# atpA ATP synthase subunit alpha in Pseudomonas aeruginosa

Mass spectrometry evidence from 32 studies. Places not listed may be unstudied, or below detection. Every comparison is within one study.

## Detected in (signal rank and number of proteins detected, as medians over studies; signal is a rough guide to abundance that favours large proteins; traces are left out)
• cultured cells (Pseudomonas aeruginosa with Pseudomonas phage WCHPA-P1) [no. 4 of 3400 (1 study)]
• cultured cells [no. 21 of 2400 (23 studies, middle half 11 to 28)]
• cultured cells (Pseudomonas aeruginosa with Pseudomonas phage phiKZ) [no. 28 of 3000 (2 studies, 9 to 47)]
• intracellular in epithelial cells (Pseudomonas aeruginosa with Homo sapiens) [no. 44 of 4200 (1 study)]
• pellicle biofilm [no. 45 of 1800 (1 study)]

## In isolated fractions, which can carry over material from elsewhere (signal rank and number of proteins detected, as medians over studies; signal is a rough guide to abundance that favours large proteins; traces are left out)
• cultured cells, membranes [no. 7 of 3600 (1 study)]
• cultured cells, polyphosphate granule-enriched pellet [no. 27 of 720 (1 study)]
• cultured cells, culture medium [no. 41 of 520 (2 studies, 15 to 67)]
• cultured cells, extracellular vesicles [no. 75 of 1500 (2 studies, 29 to 120)]
• cultured cells, soluble fraction [no. 100 of 2200 (1 study)]

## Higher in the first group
• Pseudomonas aeruginosa clinical isolate LESB58 grown in cation-adjusted Mueller-Hinton broth | carbenicillin (4 h) vs untreated 4 h control | 1.9x (n=4)

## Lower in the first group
• Pseudomonas aeruginosa PA14 liquid cultures | 6 h vs 1 h of growth | 1.7x (n=4)